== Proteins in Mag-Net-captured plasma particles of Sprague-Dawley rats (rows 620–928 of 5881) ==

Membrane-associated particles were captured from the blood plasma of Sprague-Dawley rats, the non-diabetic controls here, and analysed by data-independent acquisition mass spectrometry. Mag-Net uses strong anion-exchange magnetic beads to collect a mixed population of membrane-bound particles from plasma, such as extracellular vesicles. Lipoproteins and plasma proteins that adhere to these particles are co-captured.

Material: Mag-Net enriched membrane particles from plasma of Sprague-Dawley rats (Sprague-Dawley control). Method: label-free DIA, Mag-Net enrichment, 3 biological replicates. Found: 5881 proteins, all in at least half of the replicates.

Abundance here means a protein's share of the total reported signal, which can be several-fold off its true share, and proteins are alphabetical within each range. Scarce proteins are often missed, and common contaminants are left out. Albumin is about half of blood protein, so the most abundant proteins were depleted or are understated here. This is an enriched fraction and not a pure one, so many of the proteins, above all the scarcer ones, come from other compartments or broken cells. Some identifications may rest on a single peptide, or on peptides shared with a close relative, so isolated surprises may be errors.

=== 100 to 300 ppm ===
AABR07065782.1 (Ig-like domain-containing protein) [F1LWD0]; Adamtsl2 (ADAMTS-like 2) [D4A4X6]; Adgre5 (Adhesion G protein-coupled receptor E5) [A0A0G2JSI4]; Ak2 (Adenylate kinase 2, mitochondrial) [P29410]: known location: mitochondrion; Akap12 (A-kinase anchor protein 12) [Q5QD51]: known location: cytoplasm and cytoskeleton; Anxa2 (Annexin A2) [Q07936]: known location: secreted and extracellular space; Ap2s1 (AP-2 complex subunit sigma) [P62744]: known location: cell membrane and membrane; Ap3b1 (AP-3 complex subunit beta) [D3ZIF5]; Ap3d1 (Adaptor related protein complex 3 subunit delta 1) [B5DFK6]; Apoa5 (Apolipoprotein A-V) [Q9QUH3]: known location: secreted and early endosome; Arfgef2 (Brefeldin A-inhibited guanine nucleotide-exchange protein 2) [Q7TSU1]: known location: cytoplasm and membrane.
Arhgef2 (Rho guanine nucleotide exchange factor 2) [Q5FVC2]: known location: cytoplasm and cytoskeleton; Arl8b (ADP-ribosylation factor-like protein 8B) [Q66HA6]: known location: late endosome membrane and lysosome; Asgr2 (Asialoglycoprotein receptor 2) [P08290]: known location: membrane; Bag6 (Large proline-rich protein BAG6) [Q6MG49]: known location: cytoplasm and cytosol; Bgn (Biglycan) [P47853]: known location: secreted and extracellular space; Bzw1 (eIF5-mimic protein 2) [Q6P7P5]; Capn5 (Calpain-5) [Q8R4C0]; Ckap5 (Cytoskeleton associated protein 5) [A0A8I6ALB1]; Col18a1 (Collagen type XVIII alpha 1 chain) [A0A8I6GLR1]; Cope (Coatomer subunit epsilon) [A0A8I6A9R8]; Copg2 (Coatomer subunit gamma-2) [D4ABY2]: known location: cytoplasm and cytosol.
Cox5a (Cytochrome c oxidase subunit 5A, mitochondrial) [P11240]: known location: mitochondrion; Cr1l (Complement component receptor 1-like protein) [Q63135]: known location: membrane; Csrp1 (Cysteine and glycine-rich protein 1) [P47875]: known location: nucleus; Ctla2a (Cytotoxic T lymphocyte-associated protein 2 alpha) [A0A8I6ANI3]; Ctps2 (CTP synthase 2) [Q5U2N0]; Ddost (Dolichyl-diphosphooligosaccharide--protein glycosyltransferase 48 kDa subunit) [Q641Y0]: known location: endoplasmic reticulum; Dnajb2 (DnaJ heat shock protein family (Hsp40) member B2) [A0A8I6A5U2]; Dnm1l (Dynamin-1-like protein) [O35303]: known location: cytoplasm and cytosol; Dnm2 (Dynamin-2) [P39052]: known location: cytoplasm and cytoskeleton; Dynll1 (Dynein light chain 1, cytoplasmic) [P63170]: known location: cytoplasm and cytoskeleton; Eef2 (Elongation factor 2) [P05197]: known location: cytoplasm and nucleus.
Eif2ak4 (eIF-2-alpha kinase GCN2) [D4A7V9]: known location: cytoplasm; Eif3d (Eukaryotic translation initiation factor 3 subunit D) [Q6AYK8]: known location: cytoplasm; Eif4g1 (Eukaryotic translation initiation factor 4 gamma, 1) [M0RD03]; Eif5b (Eukaryotic translation initiation factor 5B) [B2GUV7]: known location: cytoplasm; Eipr1 (EARP and GARP complex-interacting protein 1) [Q5PPK9]: known location: Golgi; ENSRNOG00000065283 (Ig-like domain-containing protein) [M0R7Q2]; ENSRNOG00000070565 (Ig-like domain-containing protein) [A0A8I6AI98]; ENSRNOG00000070816 (Ig-like domain-containing protein) [A0A8I6G7J3]; Evi2b (Ecotropic viral integration site 2B) [D3ZM19]; Fhl1 (Four and a half LIM domains protein 1) [Q9WUH4]: known location: cytoplasm; Frk (Tyrosine-protein kinase FRK) [Q62662]: known location: cytoplasm and nucleus.
Fyco1 (FYVE and coiled-coil domain autophagy adaptor 1) [D3Z9D2]; Glud1 (Glutamate dehydrogenase 1, mitochondrial) [P10860]: known location: mitochondrion and endoplasmic reticulum; Gna13 (Guanine nucleotide-binding protein subunit alpha-13) [Q6Q7Y5]: known location: membrane and melanosome; Gnb1 (Guanine nucleotide-binding protein G(I)/G(S)/G(T) subunit beta-1) [P54311]; Gnb4 (Guanine nucleotide-binding protein subunit beta-4) [O35353]; Got2 (Aspartate aminotransferase, mitochondrial) [P00507]: known location: mitochondrion and cell membrane; Gpd2 (Glycerol-3-phosphate dehydrogenase, mitochondrial) [P35571]: known location: mitochondrion; Gpsm3 (G-protein-signaling modulator 3) [Q6MG88]: known location: cytoplasm; Gsap (Gamma-secretase activating protein) [A0A8I6A0P7]; Gtpbp1 (GTP-binding protein 1) [D2XV59]: known location: cytoplasm; Gucy1b1 (Guanylate cyclase soluble subunit beta-1) [P20595]: known location: cytoplasm.
Hpse (Heparanase) [Q71RP1]: known location: lysosome and secreted; Hsd17b12 (Very-long-chain 3-oxoacyl-CoA reductase) [Q6P7R8]: known location: endoplasmic reticulum; Iqsec2 (IQ motif and Sec7 domain ArfGEF 2) [A0A8I6GKX8]; Irag1 (Inositol 1,4,5-triphosphate receptor associated 1) [D3ZDF3]; Kpna1 (Importin subunit alpha-5) [P83953]: known location: cytoplasm and nucleus; Kpna4 (Karyopherin subunit alpha 4) [F7FQB8]; Lamc1 (Laminin subunit gamma 1) [F1MAA7]; Lamp1 (Lysosome-associated membrane glycoprotein 1) [P14562]: known location: lysosome and endosome membrane; Lat (Linker for activation of T-cells family member 1) [O70601]: known location: cell membrane; Lgals3bp (Galectin-3-binding protein) [O70513]: known location: secreted and extracellular space; Lims2 (LIM and senescent cell antigen-like-containing domain protein) [A0A0G2KAE1].
Lman2 (Lectin, mannose-binding 2) [F7FPK8]; Ltbp4 (Latent transforming growth factor beta binding protein 4) [D4A917]; Mavs (Mitochondrial antiviral-signaling protein) [Q66HG9]: known location: mitochondrion and peroxisome; Mbl1 (Mannose-binding protein A) [P19999]: known location: secreted; Mob4 (MOB-like protein phocein) [Q9QYW3]: known location: cytoplasm and membrane; Pdcl3 (Phosducin-like protein 3) [Q4KLJ8]: known location: cytoplasm and perinuclear region; Pdlim7 (PDZ and LIM domain protein 7) [Q9Z1Z9]: known location: cytoplasm and cytoskeleton; Pgk1 (Phosphoglycerate kinase 1) [P16617]: known location: cytoplasm and cytosol; Phb2 (Prohibitin-2) [Q5XIH7]: known location: mitochondrion and cytoplasm; Pkdcc (Protein kinase domain containing, cytoplasmic) [A0A8I5ZP57]; Pla1a (Phospholipase A1 member A) [P97535]: known location: secreted.
Ppp1r7 (Protein phosphatase 1 regulatory subunit 7) [Q5HZV9]: known location: nucleus; Prdx1 (Peroxiredoxin-1) [Q63716]: known location: cytoplasm; Psmc5 (26S proteasome regulatory subunit 8) [P62198]: known location: cytoplasm and nucleus; Ptpn12 (Tyrosine-protein phosphatase non-receptor type 12) [G3V7Q4]; Pttg1ip (Pituitary tumor-transforming gene 1 protein-interacting protein) [Q6P767]: known location: cell membrane and cytoplasm; Rab10 (Ras-related protein Rab-10) [P35281]: known location: cytoplasmic vesicle membrane and Golgi; Rab18 (Ras-related protein Rab-18) [Q5EB77]: known location: endoplasmic reticulum and Golgi; Rbp4 (Retinol-binding protein 4) [P04916]: known location: secreted; Serpina6 (Corticosteroid-binding globulin) [P31211]: known location: secreted; Serpine2 (Glia-derived nexin) [P07092]: known location: secreted and extracellular space; Slain2 (SLAIN motif family, member 2) [G3V6A2].
Slc25a12 (Electrogenic aspartate/glutamate antiporter SLC25A12, mitochondrial) [F1LX07]: known location: mitochondrion; Slc25a13 (Electrogenic aspartate/glutamate antiporter SLC25A13, mitochondrial) [F1LZW6]: known location: mitochondrion; Snd1 (Staphylococcal nuclease domain-containing protein 1) [Q66X93]: known location: cytoplasm and nucleus; Snx1 (Sorting nexin-1) [Q99N27]: known location: endosome membrane and Golgi; Snx4 (Sorting nexin 4) [A0A8I6AAD8]; Spag9 (Sperm associated antigen 9) [A0A8I6B3N0]; Sparc (SPARC) [P16975]: known location: secreted and extracellular space; Spcs1 (Signal peptidase complex subunit 1) [D3ZFK5]; Spta1 (Spectrin, alpha, erythrocytic 1) [D4A678]; Sri (Sorcin) [A0A8I5Y9M9]; Tmed2 (Transmembrane emp24 domain-containing protein 2) [Q63524]: known location: cytoplasmic vesicle membrane and cytoplasmic vesicle.
Tmed9 (Transmembrane emp24 domain-containing protein 9) [Q5I0E7]: known location: endoplasmic reticulum and Golgi; Tmx1 (Thioredoxin-related transmembrane protein 1) [A0A8I6A1Z5]; Tpi1 (Triosephosphate isomerase) [P48500]: known location: cytoplasm; Uba1 (Ubiquitin-like modifier-activating enzyme 1) [Q5U300]: known location: cytoplasm and mitochondrion; Uqcrc2 (Cytochrome b-c1 complex subunit 2, mitochondrial) [P32551]: known location: mitochondrion; Uqcrfs1 (Cytochrome b-c1 complex subunit Rieske, mitochondrial) [P20788]: known location: mitochondrion; Usp15 (Ubiquitin carboxyl-terminal hydrolase 15) [Q9R085]: known location: cytoplasm and nucleus; Vamp8 (Vesicle-associated membrane protein 8) [Q9WUF4]: known location: lysosome and late endosome membrane; Vps35 (Vacuolar protein sorting-associated protein 35) [G3V8A5].

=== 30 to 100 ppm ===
AABR07011733.1 (Nucleic acid binding protein) [A0A0G2K1W6]; AABR07061001.1 (Ig-like domain-containing protein) [A0A0G2K3L5]; Abcf1 (ATP-binding cassette sub-family F member 1) [Q6MG08]: known location: cytoplasm and nucleus; Abi1 (Abl interactor 1) [Q9QZM5]: known location: cytoplasm and nucleus; Abracl (Costars family protein ABRACL) [D3ZSL2]; AC109901.2 (Ig-like domain-containing protein) [A0A8I6GEK5]; AC118772.1 (Uncharacterized protein) [A0A096MK07]; Acadm (Medium-chain specific acyl-CoA dehydrogenase, mitochondrial) [P08503]: known location: mitochondrion; Aco2 (Aconitate hydratase, mitochondrial) [Q9ER34]: known location: mitochondrion; Adam10 (Disintegrin and metalloproteinase domain-containing protein 10) [Q10743]: known location: cell membrane and Golgi; Aldh9a1 (4-trimethylaminobutyraldehyde dehydrogenase) [Q9JLJ3]: known location: cytoplasm and cytosol; Angptl3 (Angiopoietin-like 3) [F7FHP0]; Anxa11 (Annexin) [F7FLB7]; Ap1b1 (AP-1 complex subunit beta-1) [P52303]: known location: Golgi and cytoplasmic vesicle; Ap1m1 (AP-1 complex subunit mu-1) [Q32Q06]: known location: cytoplasmic vesicle and clathrin-coated vesicle membrane; Ap2m1 (AP-2 complex subunit mu) [P84092]: known location: cell membrane and membrane; Apeh (Acylamino-acid-releasing enzyme) [P13676]: known location: cytoplasm; Apof (Apolipoprotein F) [Q5M889]: known location: secreted; Arcn1 (Coatomer subunit delta) [Q66H80]: known location: cytoplasm and Golgi; Arhgap1 (Rho GTPase activating protein 1) [A0A0G2JYR5]; Arhgef12 (Rho guanine nucleotide exchange factor 12) [A0A0G2K860]; Arhgef6 (Rho guanine nucleotide exchange factor 6) [Q5XXR3]: known location: cell projection and lamellipodium; Atl3 (Atlastin-3) [Q0ZHH6]: known location: endoplasmic reticulum; Atp2c1 (Calcium-transporting ATPase type 2C member 1) [Q64566]: known location: Golgi; Atp5f1e (ATP synthase F(1) complex subunit epsilon, mitochondrial) [P29418]: known location: mitochondrion; Atp5mk (ATP synthase F(0) complex subunit k, mitochondrial) [Q9JJW3]: known location: mitochondrion; Atp5mpl (ATP synthase subunit ATP5MPL, mitochondrial) [D3Z9R8]: known location: mitochondrion; Atp5pf (ATP synthase peripheral stalk subunit F6, mitochondrial) [P21571]: known location: mitochondrion; Atp8a1 (Phospholipid-transporting ATPase) [A0A8I5ZXX6].
Bsg (Basigin) [P26453]: known location: cell membrane and photoreceptor inner segment; Btd (Biotinidase) [Q5FVF9]: known location: secreted and extracellular space; Cdh17 (Cadherin-17) [P55281]: known location: cell membrane; Cds2 (Phosphatidate cytidylyltransferase 2) [Q91XU8]: known location: endoplasmic reticulum; Chchd3 (Coiled-coil-helix-coiled-coil-helix domain containing 3) [A0A8I6AGG9]; Chmp3 (Charged multivesicular body protein 3) [Q8CGS4]: known location: cytoplasm and cytosol; Clic4 (Chloride intracellular channel protein 4) [Q9Z0W7]: known location: cytoplasm and cytoskeleton; Cops2 (COP9 signalosome complex subunit 2) [P61203]: known location: cytoplasm and nucleus; Copz1 (Coatomer subunit zeta) [A0A8I6GK73]; Creld2 (Protein disulfide isomerase Creld2) [Q4G063]: known location: endoplasmic reticulum; Crlf3 (Cytokine receptor-like factor 3) [A0A8I6AEZ7]; Csk (Tyrosine-protein kinase CSK) [P32577]: known location: cytoplasm and cell membrane; Cyc1 (Cytochrome c-1) [D3ZFQ8]; Dctn3l1 (Dynactin 3-like 1) [A0A8I6AIV4]; Derl1 (Derlin) [Q5RKH9]; Dlat (Dihydrolipoyllysine-residue acetyltransferase component of pyruvate dehydrogenase complex, mitochondrial) [P08461]: known location: mitochondrion; Dnaja2 (DnaJ homolog subfamily A member 2) [O35824]: known location: membrane; Dsg2 (Desmoglein 2) [F1LYX9]; Eif3a (Eukaryotic translation initiation factor 3 subunit A) [Q1JU68]: known location: cytoplasm; Eif3h (Eukaryotic translation initiation factor 3 subunit H) [Q6P9U8]: known location: cytoplasm; Eif3j (Eukaryotic translation initiation factor 3 subunit J) [A0JPM9]: known location: cytoplasm; Eif4g2 (Eukaryotic translation initiation factor 4, gamma 2) [A0A8I6A1T4]; Eif5 (Eukaryotic translation initiation factor 5) [Q07205]: known location: cytoplasm; ENSRNOG00000062657 (Ig-like domain-containing protein) [A0A8I6G1P7]; ENSRNOG00000064181 (Ig-like domain-containing protein) [A0A8I6AAX0]; ENSRNOG00000064207 (Ig-like domain-containing protein) [A0A8I6A583]; ENSRNOG00000064582 (Ig-like domain-containing protein) [A0A8I6AVW1]; ENSRNOG00000066406 (Ig-like domain-containing protein) [A0A8I6AI41]; ENSRNOG00000067894 (Ig-like domain-containing protein) [F1M5J8].
ENSRNOG00000068865 (Ig-like domain-containing protein) [A0A8I6ANU1]; ENSRNOG00000070415 (Ig-like domain-containing protein) [A0A8I6AGQ4]; Fbxo30 (F-box only protein 30) [Q5XI67]; Fis1 (Mitochondrial fission 1 protein) [P84817]: known location: mitochondrion and peroxisome; G6pdx (Glucose-6-phosphate 1-dehydrogenase) [P05370]: known location: cytoplasm and cytosol; Galnt1 (Polypeptide N-acetylgalactosaminyltransferase 1) [Q10473]: known location: Golgi and secreted; Gapvd1 (GTPase activating protein and VPS9 domains 1) [A0A8I5Y674]; Gdi2 (Rab GDP dissociation inhibitor beta) [P50399]: known location: cytoplasm and membrane; Get3 (ATPase Get3) [G3V9T7]: known location: cytoplasm and endoplasmic reticulum; Gmpr (GMP reductase 1) [Q9Z244]; Gnai3 (Guanine nucleotide-binding protein G(i) subunit alpha-3) [P08753]: known location: cytoplasm and cell membrane; Gng5 (Guanine nucleotide-binding protein G(I)/G(S)/G(O) subunit gamma-5) [P63219]: known location: cell membrane; Gpx4 (Phospholipid hydroperoxide glutathione peroxidase) [P36970]: known location: nucleus and nucleolus; Gspt1 (G1 to S phase transition 1) [Q6AYD5]; Gtpbp2 (GTP binding protein 2) [D4ABV1]; H4c2 (Histone H4) [P62804]: known location: nucleus and chromosome; Hadhb (Trifunctional enzyme subunit beta, mitochondrial) [Q60587]: known location: mitochondrion and endoplasmic reticulum; Heg1 (Heart development protein with EGF-like domains 1) [A0A8I6AEF2]; Hsd17b4 (Peroxisomal multifunctional enzyme type 2) [P97852]: known location: peroxisome; Hspa9 (Stress-70 protein, mitochondrial) [P48721]: known location: mitochondrion and nucleus; Hspg2 (Heparan sulfate proteoglycan 2) [A0A8I6ASH2]; Iars2 (isoleucine--tRNA ligase) [A0A0G2K261]; Ilvbl (2-hydroxyacyl-CoA lyase 2) [D4ACG2]; Immt (MICOS complex subunit Mic60) [Q3KR86]: known location: mitochondrion; Ipo5 (Importin 5) [D4A781]; Iqgap2 (IQ motif containing GTPase activating protein 2) [A0A8I6AM38]; Kcna3 (Potassium voltage-gated channel subfamily A member 3) [P15384]: known location: cell membrane; Klc1 (Kinesin light chain 1) [P37285]: known location: cell projection and growth cone; Krt8 (Keratin, type II cytoskeletal 8) [Q10758]: known location: cytoplasm and nucleus.
Lama2 (Laminin subunit alpha 2) [A0A0G2JWX2]; Lbp (Lipopolysaccharide-binding protein) [Q63313]: known location: secreted and cytoplasmic granule membrane; Leg1 (Similar to RIKEN cDNA 2310057J18) [F1M171]; Lmf2 (Lipase maturation factor 2) [A1L1J9]: known location: endoplasmic reticulum; LOC100360610 (Ig-like domain-containing protein) [A0A8I5ZL34]; Lpcat3 (Lysophospholipid acyltransferase 5) [Q5FVN0]: known location: endoplasmic reticulum; Lrrc32 (Leucine rich repeat containing 32) [A0A8I5ZYB9]; Lrrc59 (Leucine-rich repeat-containing protein 59) [Q5RJR8]: known location: microsome membrane and endoplasmic reticulum; M6pr (Cation-dependent mannose-6-phosphate receptor) [Q6AY20]: known location: lysosome; Mark3 (MAP/microtubule affinity-regulating kinase 3) [Q8VHF0]: known location: cell membrane and cell projection; Mgll (Monoglyceride lipase) [Q8R431]: known location: cytoplasm and cytosol; Mia3 (MIA SH3 domain ER export factor 3) [A0A0G2JVM2]; Mink1 (Misshapen-like kinase 1) [F1LP90]: known location: cytoplasm and postsynaptic density; Mlec (Malectin) [Q5FVQ4]: known location: endoplasmic reticulum; Msn (Moesin) [O35763]: known location: cell membrane and cytoplasm; Mtch2 (Mitochondrial carrier 2) [A0A8I6AK45]; Myct1 (Myc target 1) [D3ZUL5]; Naca (Nascent polypeptide associated complex subunit alpha) [M0R9L0]; Nap1l4 (Nucleosome assembly protein 1-like 4) [Q5U2Z3]: known location: nucleus and cytoplasm; Nck2 (Cytoplasmic protein) [D4A3M8]; Nid2 (Nidogen-2) [B5DFC9]: known location: secreted and extracellular space; Nmnat3 (Nicotinamide-nucleotide adenylyltransferase) [F7F588]; Npy (Pro-neuropeptide Y) [P07808]: known location: secreted and cytoplasmic vesicle; Nt5c2 (Cytosolic purine 5'-nucleotidase) [D3ZMY7]: known location: cytoplasm and cytosol; Ogdh (2-oxoglutarate dehydrogenase complex component E1) [Q5XI78]: known location: mitochondrion and nucleus; Olfm4 (Olfactomedin 4) [D3ZMI6]; Opa1 (Dynamin-like GTPase OPA1, mitochondrial) [Q2TA68]: known location: mitochondrion; Oxr1 (Oxidation resistance protein 1) [Q4V8B0]: known location: mitochondrion; P16391 (RT1 class I histocompatibility antigen, AA alpha chain): known location: membrane.
P2rx1 (P2X purinoceptor 1) [P47824]: known location: cell membrane; Pacs1 (Phosphofurin acidic cluster sorting protein 1) [O88588]: known location: Golgi; Pcbp1 (Poly(rC) binding protein 1) [A0A8I6AH91]; Pcdh12 (Protocadherin 12) [F1MA46]; Pear1 (Platelet endothelial aggregation receptor 1) [E9PTZ1]; Pglyrp2 (Peptidoglycan recognition protein 2) [M0R485]; Pik3c2b (Phosphatidylinositol-4-phosphate 3-kinase, catalytic subunit type 2 beta) [A0A0G2K1Q0]; Plcg2 (1-phosphatidylinositol 4,5-bisphosphate phosphodiesterase gamma-2) [P24135]: known location: membrane raft; Plekha2 (Pleckstrin homology domain containing A2) [A0A8I5ZTX1]; Plekho2 (Pleckstrin homology domain containing O2) [A0A8I6APP3]; Plp1 (Myelin proteolipid protein) [P60203]: known location: cell membrane and myelin membrane; Pls1 (Plastin 1) [A0A0G2QC04]; Podxl (Podocalyxin) [Q9WTQ2]: known location: apical cell membrane and cell projection; Ppic (Peptidyl-prolyl cis-trans isomerase) [Q6AYQ9]; Ppp1cb (Serine/threonine-protein phosphatase PP1-beta catalytic subunit) [P62142]: known location: cytoplasm and nucleus; Ppp6c (Serine/threonine-protein phosphatase 6 catalytic subunit) [Q64620]: known location: mitochondrion and cytoplasm; Ppp6r3 (Protein phosphatase 6, regulatory subunit 3) [D3ZBT9]; Prkar1a (cAMP-dependent protein kinase type I-alpha regulatory subunit) [P09456]: known location: cell membrane; Prkcq (Protein kinase C theta type) [Q9WTQ0]: known location: cytoplasm and cell membrane; Prune1 (Exopolyphosphatase PRUNE1) [Q6AYG3]: known location: cytoplasm and nucleus; Psmc2 (26S proteasome regulatory subunit 7) [Q63347]: known location: cytoplasm; Psmc3 (26S proteasome regulatory subunit 6A) [Q63569]: known location: cytoplasm and nucleus; Psmc4 (26S proteasome regulatory subunit 6B) [Q63570]: known location: cytoplasm and nucleus; Psmd1 (26S proteasome non-ATPase regulatory subunit 1) [O88761]; Psmd12 (Proteasome (Prosome, macropain) 26S subunit, non-ATPase, 12) [Q5XIC6]; Psmd13 (26S proteasome non-ATPase regulatory subunit 13) [B0BN93]; Psmd2 (26S proteasome non-ATPase regulatory subunit 2) [Q4FZT9]; Psmd3 (Proteasome 26S subunit, non-ATPase 3) [A0A8I5ZNE7]; Ptgir (Prostacyclin receptor) [P43253]: known location: cell membrane.
Ptprc (Receptor-type tyrosine-protein phosphatase C) [P04157]: known location: cell membrane and membrane raft; Rab2a (Ras-related protein Rab-2A) [P05712]: known location: endoplasmic reticulum and melanosome; Rab37 (RAB37, member RAS oncogene family) [D4A0G7]; Rab3d (GTP-binding protein Rab-3D) [Q63942]: known location: cell membrane; Rab8b (Ras-related protein Rab-8B) [P70550]: known location: cell membrane and cytoplasmic vesicle; Rcn3 (Reticulocalbin-3) [I6L9G5]: known location: endoplasmic reticulum; RGD1304884 (Similar to RIKEN cDNA 6430548M08) [D4A3C2]; RGD1560617 (Nucleosome assembly protein 1 like 6) [D4AEJ0]; Rplp0 (Large ribosomal subunit protein uL10) [P19945]: known location: nucleus and cytoplasm; Rpn2 (Dolichyl-diphosphooligosaccharide--protein glycosyltransferase subunit 2) [P25235]: known location: endoplasmic reticulum; Ruvbl1 (RuvB-like 1) [P60123]: known location: nucleus and nucleoplasm; Sar1b (Small COPII coat GTPase SAR1B) [Q5HZY2]: known location: endoplasmic reticulum and Golgi; Scarb2 (Lysosome membrane protein 2) [P27615]: known location: lysosome; Sccpdh (Saccharopine dehydrogenase-like oxidoreductase) [Q6AY30]; Sec23ip (SEC23 interacting protein) [G3V8Q8]; Septin11 (Septin-11) [B3GNI6]: known location: cytoplasm and cytoskeleton; Serpina3c (Serine (or cysteine) proteinase inhibitor, clade A, member 3C) [A0A0G2JSK1]; Sgta (Small glutamine-rich tetratricopeptide repeat-containing protein alpha) [O70593]: known location: cytoplasm and nucleus; Sh3gl1 (Endophilin-A2) [O35964]: known location: cytoplasm and early endosome membrane; Skp1 (S-phase kinase-associated protein 1) [Q6PEC4]; Slc25a20 (Mitochondrial carnitine/acylcarnitine carrier protein) [P97521]: known location: mitochondrion; Slk (STE20-like serine/threonine-protein kinase) [O08815]: known location: cytoplasm; Slmap (Sarcolemmal membrane-associated protein) [P0C219]: known location: cell membrane and sarcolemma; Smtn (Smoothelin) [A0A8I6AH70]; Snap23 (Synaptosomal-associated protein 23) [O70377]: known location: cell membrane and synapse; Snx5 (Sorting nexin-5) [B1H267]: known location: endosome and early endosome; Sort1 (Sortilin) [O54861]: known location: Golgi and endosome membrane; Specc1 (Sperm antigen with calponin homology and coiled-coil domains 1) [A0A0G2K5D7]; Spn (Leukosialin) [P13838]: known location: membrane and cell projection.
Ssr1 (Translocon-associated protein subunit alpha) [Q7TPJ0]: known location: endoplasmic reticulum; Stk4 (non-specific serine/threonine protein kinase) [A0A8I6A0F8]; Stt3b (dolichyl-diphosphooligosaccharide--protein glycotransferase) [B2RYD7]; Stx7 (Syntaxin-7) [O70257]: known location: early endosome membrane; Susd5 (Sushi domain containing 5) [D3ZSC1]; Sypl1 (Synaptophysin-like 1) [A0A0G2KA82]; Tap2 (Antigen peptide transporter 2) [P36372]: known location: endoplasmic reticulum; Tes (Testin) [Q2LAP6]: known location: cytoplasm and cell junction; Tfrc (Transferrin receptor protein 1) [Q99376]: known location: cell membrane and melanosome; Tg (Thyroglobulin) [P06882]: known location: secreted; Timd2 (T-cell immunoglobulin and mucin domain-containing protein 2) [Q5FVR0]: known location: cell membrane; Tm9sf3 (Transmembrane 9 superfamily member) [A0A8I6A822]; Tmed10 (Transmembrane emp24 domain-containing protein 10) [Q63584]: known location: endoplasmic reticulum and Golgi; Tmed7 (Transmembrane emp24 domain-containing protein 7) [D3ZTX0]: known location: endoplasmic reticulum and Golgi; Tmem245 (Transmembrane protein 245) [D3ZXD8]: known location: membrane; Tmem30a (Cell cycle control protein 50A) [Q6AY41]: known location: membrane and Golgi; Tnpo1 (Transportin 1) [F1LQP9]; Ttyh3 (Protein tweety homolog) [A0A0G2K0W3]; Tubb6 (Tubulin beta chain) [Q4QQV0]; Tufm (Elongation factor Tu, mitochondrial) [P85834]: known location: mitochondrion; Twf1 (Twinfilin-1) [Q5RJR2]: known location: cytoplasm and cytoskeleton; Vamp7 (Vesicle-associated membrane protein 7) [Q9JHW5]: known location: cytoplasmic vesicle and secretory vesicle membrane; Vars1 (Valine--tRNA ligase) [Q04462]; Vwce (von Willebrand factor C and EGF domains) [A0A0G2JYM7]; Was (Wiskott-Aldrich syndrome) [M0RBE8]; Wdr37 (WD repeat domain 37) [A0A8I6AE33]; Xylt2 (Xylosyltransferase 2) [Q9EPI0]: known location: Golgi and secreted.